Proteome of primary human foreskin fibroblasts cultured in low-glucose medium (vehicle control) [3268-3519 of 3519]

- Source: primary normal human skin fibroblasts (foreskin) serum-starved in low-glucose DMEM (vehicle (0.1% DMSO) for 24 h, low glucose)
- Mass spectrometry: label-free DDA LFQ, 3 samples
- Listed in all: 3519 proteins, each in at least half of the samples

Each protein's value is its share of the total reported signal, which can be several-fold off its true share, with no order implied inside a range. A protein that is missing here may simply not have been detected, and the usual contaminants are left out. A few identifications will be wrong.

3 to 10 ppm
Symbol,Accession
AACS,Q86V21
ACBD5,Q5T8D3
ACOT8,O14734
ACSF3,Q4G176
ACTR1B,P42025
ACY1,Q03154
AFG2A,Q8NB90
AHR,P35869
AKT3,Q9Y243
ALG3,Q92685
ANAPC7,Q9UJX3
ANKMY2,Q8IV38
ANKRD28,O15084
AP3M2,P53677
APOO,Q9BUR5
ARHGEF40,Q8TER5
ARMC8,Q8IUR7
ARMH3,Q5T2E6
ATP2C1,P98194
ATPAF1,Q5TC12
BAG5,Q9UL15
C11orf54,Q9H0W9
CALHM2,Q9HA72
CDC27,P30260
CEBPZ,Q03701
CERT1,Q9Y5P4
CES1,P23141
CFDP1,Q9UEE9
CHMP7,Q8WUX9
CLMP,Q9H6B4
COG1,Q8WTW3
COG2,Q14746
COMMD10,Q9Y6G5
COMMD2,Q86X83
CRYZL1,O95825
CSNK1D/CSNK1E,P48730
CTR9,Q6PD62
CTSK,P43235
DAP,P51397
DCBLD2,Q96PD2
DERL2,Q9GZP9
DHX8,Q14562
DNAJC1,Q96KC8
DNAJC19,Q96DA6
DNAJC5,Q9H3Z4
DPYD,Q12882
EIF2D,P41214
EIF4E2,O60573
ELOVL5,Q9NYP7
ELP3,Q9H9T3
ENDOG,Q14249
EPG5,Q9HCE0
EPN2,O95208
ERCC2,P18074
ERG28,Q9UKR5
ERGIC2,Q96RQ1
ERI1,Q8IV48
ERI3,O43414
EXD2,Q9NVH0
EXOG,Q9Y2C4
F13A1,P00488
FAS,P25445
FBXL18,Q96ME1
FBXO22,Q8NEZ5
FBXO30,Q8TB52
FITM2,Q8N6M3
FRYL,O94915
FTL,P02792
FTSJ1,Q9UET6
FUCA1,P04066
GALM,Q96C23
GALNS,P34059
GCLC,P48506
GET4,Q7L5D6
GGCX,P38435
GHDC,Q8N2G8
GID8,Q9NWU2
GIT1,Q9Y2X7
GM2A,P17900
GPR107,Q5VW38
GSTA3/GSTA5,Q16772
GTF2F2,P13984
HEATR3,Q7Z4Q2
HEATR6,Q6AI08
HMGN1,P05114
HS1BP3,Q53T59
HS2ST1,Q7LGA3
HYCC1,Q9BYI3
IMPACT,Q9P2X3
ITM2B,Q9Y287
ITPR2,Q14571
KCNAB2,Q13303
KIRREL1,Q96J84
KLHL22,Q53GT1
KRI1,Q8N9T8
KRR1,Q13601
LRRC8A,Q8IWT6
LSG1,Q9H089
LTBP1,Q14766
LUC7L,Q9NQ29
MACROH2A2,Q9P0M6
MAGED1,Q9Y5V3
MAP3K7,O43318
MAPK9/MAPK8/MAPK10,P45984
MATN2,O00339
MCAT,Q8IVS2
MED4,Q9NPJ6
METTL13,Q8N6R0
MGAT2,Q10469
MID1,O15344
MINDY3,Q9H8M7
MINK1,Q8N4C8
MIPEP,Q99797
MMP2,P08253
MRPL55,Q7Z7F7
MT-ND2,P03891
NAA35,Q5VZE5
NAPRT,Q6XQN6
NAT1,P18440
NCOA5,Q9HCD5
NDC80,O14777
NEDD4,P46934
NIFK,Q9BYG3
NLRX1,Q86UT6
NMT2,O60551
NOL3,O60936
NOL7,Q9UMY1
ODR4,Q5SWX8
OS9,Q13438
PARP14,Q460N5
PBK,Q96KB5
PBLD,P30039
PCBD1,P61457
PCCB,P05166
PDXP,Q96GD0
PHF6,Q8IWS0
PHLDA3,Q9Y5J5
PI4KB,Q9UBF8
PIGK,Q92643
PLXND1,Q9Y4D7
PNO1,Q9NRX1
POLR1A,O95602
PPOX,P50336
PPP1R21,Q6ZMI0
PPP6R2,O75170
PPWD1,Q96BP3
PREPL,Q4J6C6
PSMB9,P28065
PSME3IP1,Q9GZU8
PSMG3,Q9BT73
PTTG1IP,P53801
PUM3,Q15397
QPCTL,Q9NXS2
QTRT1,Q9BXR0
RABGEF1,Q9UJ41
RABL3,Q5HYI8
RARS2,Q5T160
RBM28,Q9NW13
REPS1,Q96D71
RFT1,Q96AA3
RMDN2,Q96LZ7
RNF114,Q9Y508
RPF2,Q9H7B2
RPRD2,Q5VT52
RTF1,Q92541
RTN2,O75298
RUFY2,Q8WXA3
SAMD4B,Q5PRF9
SAR1B,Q9Y6B6
SARS2,Q9NP81
SCRN2,Q96FV2
SCRN3,Q0VDG4
SEMA5A,Q13591
SEPTIN5,Q99719
SERF2,P84101
SERINC1,Q9NRX5
SETD7,Q8WTS6
SGCB,Q16585
SH2D4A,Q9H788
SIRT2,Q8IXJ6
SLC16A7,O60669
SLC27A1,Q6PCB7
SLC27A4,Q6P1M0
SLC38A2,Q96QD8
SLC4A1AP,Q9BWU0
SLC4A7,Q9Y6M7
SMARCB1,Q12824
SMIM20,Q8N5G0
SMNDC1,O75940
SOD3,P08294
SPRYD7,Q5W111
SRSF4,Q08170
SSU72,Q9NP77
STK10,O94804
SURF1,Q15526
TAPBPL,Q9BX59
TBC1D24,Q9ULP9
TCAF1,Q9Y4C2
TCP11L1,Q9NUJ3
THADA,Q6YHU6
THOC1,Q96FV9
THOC6,Q86W42
TLE4,Q04727
TMEM30A,Q9NV96
TMEM70,Q9BUB7
TMEM97,Q5BJF2
TOE1,Q96GM8
TOP2A,P11388
TPRG1L,Q5T0D9
TPRKB,Q9Y3C4
TRIM5,Q9C035
TRIM56,Q9BRZ2
TRIP11,Q15643
TRMT1,Q9NXH9
TSPYL5,Q86VY4
TSR2,Q969E8
TYMS,P04818
UBL4A,P11441
UQCC1,Q9NVA1
VAMP7,P51809
VAV2,P52735
VIRMA,Q69YN4
VPS13C,Q709C8
VPS36,Q86VN1
VPS41,P49754
VPS52,Q8N1B4
WDR13,Q9H1Z4
XPO4,Q9C0E2
XPO6,Q96QU8
YES1,P07947
YME1L1,Q96TA2
YY2/YY1/ZFP42,O15391
ZNF638,Q14966

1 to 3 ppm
Gene name,Accession
ACE,P12821
ATM,Q13315
GTF2E1,P29083
IDUA,P35475
LRRC8C,Q8TDW0
LYN,P07948
MIOS,Q9NXC5
RANBP6,O60518
SBF1,O95248
SGPL1,O95470
SPHK1,Q9NYA1
SYF2,O95926
TASOR2,Q5VWN6
TLK2/TLK1,Q86UE8
TRAFD1,O14545
TTI1,O43156
TTPAL,Q9BTX7
WDR47,O94967
ZYG11B,Q9C0D3